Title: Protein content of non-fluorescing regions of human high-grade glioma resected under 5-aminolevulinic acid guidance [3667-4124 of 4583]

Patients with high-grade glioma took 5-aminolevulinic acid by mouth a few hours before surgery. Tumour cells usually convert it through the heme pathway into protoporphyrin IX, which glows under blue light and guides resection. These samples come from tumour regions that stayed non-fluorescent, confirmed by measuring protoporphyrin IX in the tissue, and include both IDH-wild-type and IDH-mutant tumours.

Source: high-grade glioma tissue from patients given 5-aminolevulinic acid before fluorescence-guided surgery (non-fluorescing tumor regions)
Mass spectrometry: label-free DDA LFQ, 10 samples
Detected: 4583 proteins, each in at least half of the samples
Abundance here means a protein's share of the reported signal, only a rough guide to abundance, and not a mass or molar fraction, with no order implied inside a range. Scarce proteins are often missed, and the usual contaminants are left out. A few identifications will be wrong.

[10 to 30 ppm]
gene	name
ABCF2	ATP-binding cassette sub-family F member 2
ADAP1	Arf-GAP with dual PH domain-containing protein 1
ADGRE5	Adhesion G protein-coupled receptor E5
ADGRL1	Adhesion G protein-coupled receptor L1
ADI1	Acireductone dioxygenase
AEBP1	Adipocyte enhancer-binding protein 1
ALG5	Dolichyl-phosphate beta-glucosyltransferase
ANKMY2	Ankyrin repeat and MYND domain-containing protein 2
ANPEP	Aminopeptidase N
APBB1IP	Amyloid beta A4 precursor protein-binding family B member 1-interacting protein
APIP	Methylthioribulose-1-phosphate dehydratase
ARAP1	Arf-GAP with Rho-GAP domain, ANK repeat and PH domain-containing protein 1
ASPSCR1	Tether containing UBX domain for GLUT4
ATL2	Atlastin-2
BLOC1S2	Biogenesis of lysosome-related organelles complex 1 subunit 2
BRSK2	Serine/threonine-protein kinase BRSK2
BSCL2	Seipin
C4BPB	C4b-binding protein beta chain
CAMSAP3	Calmodulin-regulated spectrin-associated protein 3
CBFB	Core-binding factor subunit beta
CC2D1A	Coiled-coil and C2 domain-containing protein 1A
CD180	CD180 antigen
CDC42EP1	Cdc42 effector protein 1
CDH11	Cadherin-11
CDKN2AIP	CDKN2A-interacting protein
CDKN2C	Cyclin-dependent kinase 4 inhibitor C
CFI	Complement factor I
CIT	Citron Rho-interacting kinase
CLEC3B	Tetranectin
CMTM4	CKLF-like MARVEL transmembrane domain-containing protein 4
CNOT1	CCR4-NOT transcription complex subunit 1
CNR1	Cannabinoid receptor 1
COG5	Conserved oligomeric Golgi complex subunit 5
COLGALT1	Procollagen galactosyltransferase 1
COPS9	COP9 signalosome complex subunit 9
COQ6	Ubiquinone biosynthesis monooxygenase COQ6, mitochondrial
COX15	Heme A synthase COX15
CPD	Carboxypeptidase D
CTSG	Cathepsin G
CYP20A1	Cytochrome P450 20A1
DAB2	Disabled homolog 2
DCK	Deoxycytidine kinase
DCTPP1	dCTP pyrophosphatase 1
DHCR7	7-dehydrocholesterol reductase
DHRS4	Dehydrogenase/reductase SDR family member 4
DNMBP	Dynamin-binding protein
DPCD	Protein DPCD
DRAP1	Dr1-associated corepressor
DYSF	Dysferlin
EDIL3	EGF-like repeat and discoidin I-like domain-containing protein 3
EEPD1	Endonuclease/exonuclease/phosphatase family domain-containing protein 1
EFR3B	Protein EFR3 homolog B
EGFR	Epidermal growth factor receptor
EHMT2	Histone-lysine N-methyltransferase EHMT2
EIF1B	Eukaryotic translation initiation factor 1b
EIF2B1	Translation initiation factor eIF2B subunit alpha
EIF4G3	Eukaryotic translation initiation factor 4 gamma 3
ELAVL3	ELAV-like protein 3
ERGIC2	Endoplasmic reticulum-Golgi intermediate compartment protein 2
ERMP1	Endoplasmic reticulum metallopeptidase 1
EXD2	Exonuclease 3'-5' domain-containing protein 2
EXOC6B	Exocyst complex component 6B
EXOSC3	Exosome complex component RRP40
FMN2	Formin-2
GABRB2	Gamma-aminobutyric acid receptor subunit beta-2
GAD1	Glutamate decarboxylase 1
GDAP1L1	Ganglioside-induced differentiation-associated protein 1-like 1
GGCX	Vitamin K-dependent gamma-carboxylase
GHDC	GH3 domain-containing protein
GID8	Glucose-induced degradation protein 8 homolog
GLUD2	Glutamate dehydrogenase 2, mitochondrial
GON7	EKC/KEOPS complex subunit GON7
GOSR1	Golgi SNAP receptor complex member 1
GPC6	Glypican-6
GPX3	Glutathione peroxidase 3
GRM5	Metabotropic glutamate receptor 5
GRWD1	Glutamate-rich WD repeat-containing protein 1
GSTT1	Glutathione S-transferase theta-1
HARS2	Histidine--tRNA ligase, mitochondrial
HEATR5A	HEAT repeat-containing protein 5A
HMOX1	Heme oxygenase 1
HNRNPLL	Heterogeneous nuclear ribonucleoprotein L-like
HSPBP1	Hsp70-binding protein 1
HYCC2	Hyccin 2
IFIT1	Antiviral innate immune response effector IFIT1
IGBP1	Immunoglobulin-binding protein 1
IL4I1	L-amino-acid oxidase
IRF2BP2	Interferon regulatory factor 2-binding protein 2
ISCA2	Iron-sulfur cluster assembly 2 homolog, mitochondrial
ITIH5	Inter-alpha-trypsin inhibitor heavy chain H5
KANK2	KN motif and ankyrin repeat domain-containing protein 2
KCNA2	Potassium voltage-gated channel subfamily A member 2
KCNJ10	ATP-sensitive inward rectifier potassium channel 10
KIDINS220	Kinase D-interacting substrate of 220 kDa
KLC2	Kinesin light chain 2
LACTB	Serine beta-lactamase-like protein LACTB, mitochondrial
LARP7	La-related protein 7
LMCD1	LIM and cysteine-rich domains protein 1
LPA	Apolipoprotein(a)
LRRC8A	Volume-regulated anion channel subunit LRRC8A
LRRFIP1	Leucine-rich repeat flightless-interacting protein 1
LTBP1	Latent-transforming growth factor beta-binding protein 1
MACROH2A2	Core histone macro-H2A.2
MGP	Matrix Gla protein
MRPL15	Large ribosomal subunit protein uL15m
MRPL24	Large ribosomal subunit protein uL24m
MRPL38	Large ribosomal subunit protein mL38
MRPL39	Large ribosomal subunit protein mL39
MRPL58	Large ribosomal subunit protein mL62
MT-ND5	NADH-ubiquinone oxidoreductase chain 5
MTFR1L	Mitochondrial fission regulator 1-like
MTPAP	Poly(A) RNA polymerase, mitochondrial
MTREX	Exosome RNA helicase MTR4
MUSTN1	Musculoskeletal embryonic nuclear protein 1
MX1	Interferon-induced GTP-binding protein Mx1
NCF4	Neutrophil cytosol factor 4
NDE1	Nuclear distribution protein nudE homolog 1
NEO1	Neogenin
NGLY1	Peptide-N(4)-(N-acetyl-beta-glucosaminyl)asparagine amidase
NMNAT1	Nicotinamide/nicotinic acid mononucleotide adenylyltransferase 1
NOVA2	RNA-binding protein Nova-2
NRXN1	Neurexin-1
NUB1	NEDD8 ultimate buster 1
NUBP1	Cytosolic Fe-S cluster assembly factor NUBP1
NUDT1	Oxidized purine nucleoside triphosphate hydrolase
NUP214	Nuclear pore complex protein Nup214
NUP43	Nucleoporin Nup43
NUP54	Nucleoporin p54
OAS2	2'-5'-oligoadenylate synthase 2
OCIAD2	OCIA domain-containing protein 2
OPA3	Optic atrophy 3 protein
ORMDL3	ORM1-like protein 3
OSGEP	tRNA N6-adenosine threonylcarbamoyltransferase
PALS1	Protein PALS1
PAPSS1	Bifunctional 3'-phosphoadenosine 5'-phosphosulfate synthase 1
PCBD2	Pterin-4-alpha-carbinolamine dehydratase 2
PCDHGC3	Protocadherin gamma-C3
PCNA	Proliferating cell nuclear antigen
PCP4L1	Purkinje cell protein 4-like protein 1
PDP1	[Pyruvate dehydrogenase [acetyl-transferring]]-phosphatase 1, mitochondrial
PDYN	Proenkephalin-B
PGLYRP2	N-acetylmuramoyl-L-alanine amidase
PIPOX	Peroxisomal sarcosine oxidase
PLCB3	1-phosphatidylinositol 4,5-bisphosphate phosphodiesterase beta-3
PLEKHB1	Pleckstrin homology domain-containing family B member 1
PLXNA1	Plexin-A1
PM20D2	Xaa-Arg dipeptidase
PNPT1	Polyribonucleotide nucleotidyltransferase 1, mitochondrial
PPP1R8	Nuclear inhibitor of protein phosphatase 1
PPP1R9A	Neurabin-1
PRP4K	Serine/threonine-protein kinase PRP4 homolog
PRPS2	Ribose-phosphate pyrophosphokinase 2
PSMG1	Proteasome assembly chaperone 1
PSPH	Phosphoserine phosphatase
PWP1	Periodic tryptophan protein 1 homolog
RAB27B	Ras-related protein Rab-27B
RAB39B	Ras-related protein Rab-39B
RAB3C	Ras-related protein Rab-3C
RANBP9	Ran-binding protein 9
RAP1GAP2	Rap1 GTPase-activating protein 2
RBM12B	RNA-binding protein 12B
RELCH	RAB11-binding protein RELCH
RNASE1	Ribonuclease pancreatic
RNMT	mRNA cap guanine-N(7) methyltransferase
RRAGC/RRAGD	Ras-related GTP-binding protein C
RRS1	Ribosome biogenesis regulatory protein homolog
SAFB2	Scaffold attachment factor B2
SCAF4	SR-related and CTD-associated factor 4
SCG2	Secretogranin-2
SCRN2	Secernin-2
SDHAF2	Succinate dehydrogenase assembly factor 2, mitochondrial
SDHC	Succinate dehydrogenase cytochrome b560 subunit, mitochondrial
SERPIND1	Heparin cofactor 2
SGCD	Delta-sarcoglycan
SIGMAR1	Sigma non-opioid intracellular receptor 1
SLC12A9	Solute carrier family 12 member 9
SLC25A40	Mitochondrial glutathione transporter SLC25A40
SLC41A3	Solute carrier family 41 member 3
SLC6A7	Sodium-dependent proline transporter
SMYD5	Protein-lysine N-trimethyltransferase SMYD5
SPG21	Maspardin
SPON1	Spondin-1
SPRYD4	SPRY domain-containing protein 4
SREK1	Splicing regulatory glutamine/lysine-rich protein 1
STEAP3	Metalloreductase STEAP3
STX6	Syntaxin-6
SYAP1	Synapse-associated protein 1
SYN3	Synapsin-3
TACC1	Transforming acidic coiled-coil-containing protein 1
TAOK3	Serine/threonine-protein kinase TAO3
TARS2	Threonine--tRNA ligase, mitochondrial
TBL1XR1	F-box-like/WD repeat-containing protein TBL1XR1
TDRKH	Tudor and KH domain-containing protein
THYN1	Thymocyte nuclear protein 1
TIMM21	Mitochondrial import inner membrane translocase subunit Tim21
TIMM22	Mitochondrial import inner membrane translocase subunit Tim22
TOMM34	Mitochondrial import receptor subunit TOM34
TOMM7	Mitochondrial import receptor subunit TOM7 homolog
TP53BP1	TP53-binding protein 1
TP53I3	Quinone oxidoreductase PIG3
UAP1L1	UDP-N-acetylhexosamine pyrophosphorylase-like protein 1
UBE2G1	Ubiquitin-conjugating enzyme E2 G1
USP48	Ubiquitin carboxyl-terminal hydrolase 48
UTP18	U3 small nucleolar RNA-associated protein 18 homolog
VGF	Neurosecretory protein VGF
VPS52	Vacuolar protein sorting-associated protein 52 homolog
ZFYVE21	Zinc finger FYVE domain-containing protein 21

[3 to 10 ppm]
gene	protein_name
AARS2	Alanine--tRNA ligase, mitochondrial
ABCA8	ABC-type organic anion transporter ABCA8
ABCB7	Iron-sulfur clusters transporter ABCB7, mitochondrial
ABHD17B	Alpha/beta hydrolase domain-containing protein 17B
ABHD6	Monoacylglycerol lipase ABHD6
ACSL1	Long-chain-fatty-acid--CoA ligase 1
ACTR3B	Actin-related protein 3B
ADCYAP1R1	Pituitary adenylate cyclase-activating polypeptide type I receptor
AGA	N(4)-(beta-N-acetylglucosaminyl)-L-asparaginase
AKT1S1	Proline-rich AKT1 substrate 1
ALDH18A1	Delta-1-pyrroline-5-carboxylate synthase
ALG1	Chitobiosyldiphosphodolichol beta-mannosyltransferase
ANXA3	Annexin A3
APOL1	Apolipoprotein L1
ARFGEF2	Brefeldin A-inhibited guanine nucleotide-exchange protein 2
ARFIP2	Arfaptin-2
ARHGAP45	Rho GTPase-activating protein 45
ARMCX3	Armadillo repeat-containing X-linked protein 3
ARSB	Arylsulfatase B
ASAP2	Arf-GAP with SH3 domain, ANK repeat and PH domain-containing protein 2
ASH2L	Set1/Ash2 histone methyltransferase complex subunit ASH2
ASNS	Asparagine synthetase [glutamine-hydrolyzing]
ATE1	Arginyl-tRNA--protein transferase 1
ATP2C1	Calcium-transporting ATPase type 2C member 1
ATRN	Attractin
BABAM1	BRISC and BRCA1-A complex member 1
BICD2	Protein bicaudal D homolog 2
BOP1	Ribosome biogenesis protein BOP1
BRCC3	Lys-63-specific deubiquitinase BRCC36
C1S	Complement C1s subcomponent
C8G	Complement component C8 gamma chain
CA14	Carbonic anhydrase 14
CAMK1D	Calcium/calmodulin-dependent protein kinase type 1D
CAMLG	Guided entry of tail-anchored proteins factor CAMLG
CC2D1B	Coiled-coil and C2 domain-containing protein 1B
CCDC127	Coiled-coil domain-containing protein 127
CCDC50	Coiled-coil domain-containing protein 50
CCDC51	Mitochondrial potassium channel
CCDC88A	Girdin
CDK2	Cyclin-dependent kinase 2
CDKN1B	Cyclin-dependent kinase inhibitor 1B
CENPB	Major centromere autoantigen B
CEP170B	Centrosomal protein of 170 kDa protein B
CHGA	Chromogranin-A
CHMP2B	Charged multivesicular body protein 2b
CHST9	Carbohydrate sulfotransferase 9
CIB1	Calcium and integrin-binding protein 1
CLPX	ATP-dependent clpX-like chaperone, mitochondrial
CNN1	Calponin-1
CNOT9	CCR4-NOT transcription complex subunit 9
COG4	Conserved oligomeric Golgi complex subunit 4
COMMD2	COMM domain-containing protein 2
CROT	Peroxisomal carnitine O-octanoyltransferase
CTBP2	C-terminal-binding protein 2
DBR1	Lariat debranching enzyme
DDX18	ATP-dependent RNA helicase DDX18
DDX21	Nucleolar RNA helicase 2
DDX39A	ATP-dependent RNA helicase DDX39A
DIS3	Exosome complex exonuclease RRP44
DLGAP4	Disks large-associated protein 4
DPP10	Inactive dipeptidyl peptidase 10
DPYD	Dihydropyrimidine dehydrogenase [NADP(+)]
DTX3	Probable E3 ubiquitin-protein ligase DTX3
ECPAS	Proteasome adapter and scaffold protein ECM29
ECSIT	Evolutionarily conserved signaling intermediate in Toll pathway, mitochondrial
EFHD1	EF-hand domain-containing protein D1
EFNB2	Ephrin-B2
ERGIC3	Endoplasmic reticulum-Golgi intermediate compartment protein 3
EXOSC1	Exosome complex component CSL4
F9	Coagulation factor IX
FADD	FAS-associated death domain protein
FBXO7	F-box only protein 7
FCGBP	IgGFc-binding protein
FHIT	Bis(5'-adenosyl)-triphosphatase
FMNL1	Formin-like protein 1
FMR1	Fragile X messenger ribonucleoprotein 1
GAB1	GRB2-associated-binding protein 1
GADD45GIP1	Large ribosomal subunit protein mL64
GBF1	Golgi-specific brefeldin A-resistance guanine nucleotide exchange factor 1
GGT7	Glutathione hydrolase 7
GMPR	GMP reductase 1
GOLGA7	Golgin subfamily A member 7
GOLPH3	Golgi phosphoprotein 3
GPR158	Metabotropic glycine receptor
GRIA3	Glutamate receptor 3
GRIA4	Glutamate receptor 4
GSTM4	Glutathione S-transferase Mu 4
GTF2F1	General transcription factor IIF subunit 1
GUCY1A1	Guanylate cyclase soluble subunit alpha-1
GUSB	Beta-glucuronidase
HABP2	Factor VII-activating protease
HDAC11	Histone deacetylase 11
HGH1	Protein HGH1 homolog
HTATIP2	Protein HTATIP2
HTRA2	Serine protease HTRA2, mitochondrial
HYCC1	Hyccin
IGFBP5	Insulin-like growth factor-binding protein 5
IGKV1-9/IGKV1-8/IGKV1-27	Immunoglobulin kappa variable 1-9
IGSF1	Immunoglobulin superfamily member 1
IK	Protein Red
IKBKG	NF-kappa-B essential modulator
INPPL1	Phosphatidylinositol 3,4,5-trisphosphate 5-phosphatase 2
IQSEC1	IQ motif and SEC7 domain-containing protein 1
ISYNA1	Inositol-3-phosphate synthase 1
ITGA3	Integrin alpha-3
KCMF1	E3 ubiquitin-protein ligase KCMF1
KCTD21	BTB/POZ domain-containing protein KCTD21
KIF3A	Kinesin-like protein KIF3A
L2HGDH	L-2-hydroxyglutarate dehydrogenase, mitochondrial
LACTB2	Endoribonuclease LACTB2
LCMT1	Leucine carboxyl methyltransferase 1
LNPEP	Leucyl-cystinyl aminopeptidase
LPCAT3	Lysophospholipid acyltransferase 5
LYN	Tyrosine-protein kinase Lyn
LYRM7	Complex III assembly factor LYRM7
MBLAC2	Acyl-coenzyme A thioesterase MBLAC2
MCM7	DNA replication licensing factor MCM7
MEST	Mesoderm-specific transcript homolog protein
MFAP1	Microfibrillar-associated protein 1
MFAP4	Microfibril-associated glycoprotein 4
MIA3	Transport and Golgi organization protein 1 homolog
MICU1	Calcium uptake protein 1, mitochondrial
MINDY1	Ubiquitin carboxyl-terminal hydrolase MINDY-1
MIPEP	Mitochondrial intermediate peptidase
MLF2	Myeloid leukemia factor 2
MMP14	Matrix metalloproteinase-14
MNDA	Myeloid cell nuclear differentiation antigen
MRPL21	Large ribosomal subunit protein bL21m
MRPS14	Small ribosomal subunit protein uS14m
MRPS23	Small ribosomal subunit protein mS23
MRPS28	Small ribosomal subunit protein bS1m
MRPS35	Small ribosomal subunit protein mS35
MTARC1	Mitochondrial amidoxime-reducing component 1
MTHFD1L	Monofunctional C1-tetrahydrofolate synthase, mitochondrial
MVB12A	Multivesicular body subunit 12A
MXRA5	Matrix-remodeling-associated protein 5
MYH11	Myosin-11
MYO1D	Unconventional myosin-Id
NAA25	N-alpha-acetyltransferase 25, NatB auxiliary subunit
NAP1L5	Nucleosome assembly protein 1-like 5
NARS2	Asparaginyl-tRNA synthetase
NBEA	Neurobeachin
NCBP1	Nuclear cap-binding protein subunit 1
NDUFAF4	NADH dehydrogenase [ubiquinone] 1 alpha subcomplex assembly factor 4
NECAB1	N-terminal EF-hand calcium-binding protein 1
NMD3	60S ribosomal export protein NMD3
NNMT	Nicotinamide N-methyltransferase
NOP10	H/ACA ribonucleoprotein complex subunit 3
NRDC	Nardilysin
NUDT11/NUDT10	Diphosphoinositol polyphosphate phosphohydrolase 3-beta
NUDT16L1	Tudor-interacting repair regulator protein
NUP133	Nuclear pore complex protein Nup133
NUP50	Nuclear pore complex protein Nup50
OAS3	2'-5'-oligoadenylate synthase 3
OGDHL	2-oxoglutarate dehydrogenase-like, mitochondrial
OS9	Protein OS-9
PALD1	Paladin
PAM	Peptidyl-glycine alpha-amidating monooxygenase
PCDH1	Protocadherin-1
PCDH7	Protocadherin-7
PDE1A	Dual specificity calcium/calmodulin-dependent 3',5'-cyclic nucleotide phosphodiesterase 1A
PDF	Peptide deformylase, mitochondrial
PDPR	Pyruvate dehydrogenase phosphatase regulatory subunit, mitochondrial
PDXDC1/PDXDC2P	Pyridoxal-dependent decarboxylase domain-containing protein 1
PDZD11	PDZ domain-containing protein 11
PGAM2	Phosphoglycerate mutase 2
PHKG1	Phosphorylase b kinase gamma catalytic chain, skeletal muscle/heart isoform
PHYHD1	Phytanoyl-CoA dioxygenase domain-containing protein 1
PKIA	cAMP-dependent protein kinase inhibitor alpha
PLCG2	1-phosphatidylinositol 4,5-bisphosphate phosphodiesterase gamma-2
PLOD1	Procollagen-lysine,2-oxoglutarate 5-dioxygenase 1
PLSCR4	Phospholipid scramblase 4
PLTP	Phospholipid transfer protein
PLXNB3	Plexin-B3
PMM2	Phosphomannomutase 2
POLR2J3/POLR2J2/POLR2J	DNA-directed RNA polymerase II subunit RPB11-b2
POMGNT2	Protein O-linked-mannose beta-1,4-N-acetylglucosaminyltransferase 2
PPIG	Peptidyl-prolyl cis-trans isomerase G
PPOX	Protoporphyrinogen oxidase
PPP1R18	Phostensin
PPP2R5C	Serine/threonine-protein phosphatase 2A 56 kDa regulatory subunit gamma isoform
PPP6R1	Serine/threonine-protein phosphatase 6 regulatory subunit 1
PRKCD	Protein kinase C delta type
PRODH	Proline dehydrogenase 1, mitochondrial
PRRC2C	Protein PRRC2C
PTGR3	Prostaglandin reductase 3
PTX3	Pentraxin-related protein PTX3
PXDN	Peroxidasin homolog
PYCR1	Pyrroline-5-carboxylate reductase 1, mitochondrial
RASSF2	Ras association domain-containing protein 2
RBSN	Rabenosyn-5
RECQL	ATP-dependent DNA helicase Q1
RENBP	N-acylglucosamine 2-epimerase
REPS1	RalBP1-associated Eps domain-containing protein 1
RGS6	Regulator of G-protein signaling 6
RIPK1	Receptor-interacting serine/threonine-protein kinase 1
RNF114	E3 ubiquitin-protein ligase RNF114
RRP9	U3 small nucleolar RNA-interacting protein 2
RTL8C/RTL8B	Retrotransposon Gag-like protein 8C
SAMD4B	Protein Smaug homolog 2
SCFD2	Sec1 family domain-containing protein 2
SCN2A	Sodium channel protein type 2 subunit alpha
SDHD	Succinate dehydrogenase [ubiquinone] cytochrome b small subunit, mitochondrial
SEMA4D	Semaphorin-4D
SEPHS1	Selenide, water dikinase 1
SERPINA6	Corticosteroid-binding globulin
SERPINE2	Glia-derived nexin
SF3A2	Splicing factor 3A subunit 2
SLC25A10	Mitochondrial dicarboxylate carrier
SLC25A46	Mitochondrial outer membrane protein SLC25A46
SLC27A3	Long-chain fatty acid transport protein 3
SLC35B2	Adenosine 3'-phospho 5'-phosphosulfate transporter 1
SMTN	Smoothelin
SNX15	Sorting nexin-15
SPIRE1	Protein spire homolog 1
SRXN1	Sulfiredoxin-1
SSU72	RNA polymerase II subunit A C-terminal domain phosphatase SSU72
STK32C	Serine/threonine-protein kinase 32C
SUGP2	SURP and G-patch domain-containing protein 2
SYNPO	Synaptopodin
SYNPR	Synaptoporin
TAB1	TGF-beta-activated kinase 1 and MAP3K7-binding protein 1
TATDN1	Deoxyribonuclease TATDN1
TCOF1	Treacle protein
THOC2	THO complex subunit 2
THTPA	Thiamine-triphosphatase
TIA1	Cytotoxic granule associated RNA binding protein TIA1
TIMP2	Metalloproteinase inhibitor 2
TLR2	Toll-like receptor 2
TRAPPC8	Trafficking protein particle complex subunit 8
TRIP6	Thyroid receptor-interacting protein 6
TSPAN15	Tetraspanin-15
TSPAN6	Tetraspanin-6
U2SURP	U2 snRNP-associated SURP motif-containing protein
UACA	Uveal autoantigen with coiled-coil domains and ankyrin repeats
UBA7	Ubiquitin-like modifier-activating enzyme 7
UBE3A	Ubiquitin-protein ligase E3A
UBFD1	Ubiquitin domain-containing protein UBFD1
UBXN7	UBX domain-containing protein 7
UFSP2	Ufm1-specific protease 2
UNK	RING finger protein unkempt homolog
UQCC3	Ubiquinol-cytochrome-c reductase complex assembly factor 3
VAV2	Guanine nucleotide exchange factor VAV2
VPS33B	Vacuolar protein sorting-associated protein 33B
VWA5A	von Willebrand factor A domain-containing protein 5A
WARS2	Tryptophan--tRNA ligase, mitochondrial
WASF1	Actin-binding protein WASF1
WDR13	WD repeat-containing protein 13
WDR18	WD repeat-containing protein 18
WDR47	WD repeat-containing protein 47
WDR81	WD repeat-containing protein 81